ZK1127.5 (Probable RNA 3'-terminal phosphate cyclase-like protein), Caenorhabditis elegans

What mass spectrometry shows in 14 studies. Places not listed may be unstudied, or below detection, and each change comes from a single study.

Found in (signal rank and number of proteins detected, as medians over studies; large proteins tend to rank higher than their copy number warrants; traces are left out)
  gonad | #1100 of 2500 (1 study)
  young adult | #2100 of 5200 (2 studies, 2000 to 2100)
  L4 larva | #2600 of 6000 (1 study)
  whole organism | #2800 of 5100 (3 studies, 2100 to 3200)
  whole animal | #2900 of 5500 (2 studies, 2000 to 3900)
  whole body | #2900 of 5200 (5 studies, 1800 to 3200)

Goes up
  ncl-1 RNAi vs control RNAi at adult day 2 — whole adult Caenorhabditis elegans worms fed E. coli HT115 — 1.7x (n=5)
  ncl-1 RNAi vs control RNAi at adult day 6 — whole adult Caenorhabditis elegans worms fed E. coli HT115 — 1.9x (n=5)

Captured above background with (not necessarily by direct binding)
  unmodified C RNA bait vs beads only — streptavidin bead pull-downs from gravid adult Caenorhabditis elegans lysate — 17x (n=3)

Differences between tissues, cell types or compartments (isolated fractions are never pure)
  gonad vs intestine, tissue pooled from five worms — Caenorhabditis elegans — 5.8x higher (n=4)